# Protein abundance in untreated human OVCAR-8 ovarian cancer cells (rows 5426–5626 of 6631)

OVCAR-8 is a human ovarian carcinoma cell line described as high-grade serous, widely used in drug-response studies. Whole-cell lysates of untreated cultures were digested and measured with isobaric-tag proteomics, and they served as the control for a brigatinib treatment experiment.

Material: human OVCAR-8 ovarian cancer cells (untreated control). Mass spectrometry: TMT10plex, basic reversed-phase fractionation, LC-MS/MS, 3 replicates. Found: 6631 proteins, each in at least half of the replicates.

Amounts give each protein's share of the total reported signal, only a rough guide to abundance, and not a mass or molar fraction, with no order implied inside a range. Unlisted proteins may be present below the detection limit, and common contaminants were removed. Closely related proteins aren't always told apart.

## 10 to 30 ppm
- ACBD6
- AGTRAP
- ANKRD39
- ATP6V1F
- BACC1
- BAK1
- BLOC1S2
- BLOC1S4
- BNIP2
- C3
- CACUL1
- CARNMT1
- CBLL1
- CBR3
- CCDC28A
- CCDC32
- CDKN3
- CEP152
- CEP85L
- CFAP251
- CHKB
- CHMP1B
- CHURC1
- CIAO2A
- CISD3
- COBLL1
- COL9A2
- COMMD5
- COQ3
- CRAT
- CUEDC2
- CUL7
- DCP1B
- DECR2
- DESI2
- DNA2
- DNAL1
- DROSHA
- DUSP11
- DUSP23
- EHD3
- EPC2/EPC1
- EPCAM
- ERBB3
- EXTL2
- FAIM
- FCHSD1
- FERMT3
- FIG4
- FIGNL1
- FOXG1
- FOXRED2
- FUNDC2
- FZD2
- GABPB2/GABPB1
- GATC
- GDAP2
- GOLT1B
- GTF2H3
- HECTD4
- HPS3
- HSPB2
- IFT140
- IGF2BP3
- IGFBP5
- INPP5K
- ISG20L2
- ITGB5
- ITM2B
- JRK
- JUND
- KDM2B
- LAMB3
- LAMTOR2
- LIX1L
- LPCAT3
- LYRM7
- LZTR1
- MAF1
- MAP9
- MAX
- MCRIP2
- ME3
- MED27
- MEX3C
- MEX3D
- MIB2
- MIDEAS
- MPV17L2
- MRPL20
- MRPL35
- MRPL40
- MRPS24
- MT-ATP6
- MTMR6
- MXRA7
- MYSM1
- NDUFA3
- NEK3
- NFKBIB
- NKIRAS2
- NRBP2
- ORC1
- OSBPL10
- PCBP4
- PEX11B
- PEX19
- PHC2
- PHKA2
- PHYHD1
- PHYHIP/PHYHIPL
- PIK3C2B
- PIK3CB
- PIMREG
- PLA2G15
- PLP2
- PLPP6
- PNMA3
- POLG2
- POLR2M
- PPARD
- PPP1R3D
- PRAF2
- PRKD1
- PTPMT1
- PTPN3
- PXMP2
- RAP1GAP2
- RAVER2
- RBL2
- RELL1
- RFLNB
- RGPD8/RGPD5
- RHOC
- RINT1
- RRAS
- RXRA/RXRG
- SAP30
- SDHAF4
- SLAIN1
- SLC25A29
- SLC37A4
- SLC38A1
- SLC41A1/SLC41A2/SLC41A3
- SLC44A1
- SLC9A6
- SLFN5
- SNAPC5
- SNAPIN
- SNX21
- SPHK1
- SPNS1
- SPRTN
- STAT2
- STK35/PDIK1L
- TAF12
- TAF3
- TANC2
- TARBP1
- TBC1D8B
- TBC1D9
- TLK1
- TMED3
- TMEM177
- TMEM185B/TMEM185A
- TMEM97
- TMUB1
- TOMM20
- TOR1B
- TPBG
- TRAM1
- TRAM2
- TRIM56
- TRIT1
- TRMT10A
- TRMT2A
- TSPYL1
- TULP3
- TUSC1
- TYW1/TYW1B
- UBE2F
- UBL4A
- URGCP
- VPS37A
- VRK3
- WDCP
- WDR45
- WDR54
- WDR55
- WDR83
- YIPF1
- YPEL5
- ZBTB10
- ZFP82
- ZNF106
- ZNF316
- ZNF346
- ZNF512
- ZNF579
- ZNG1B/ZNG1F/ZNG1A/…
- ZNRF2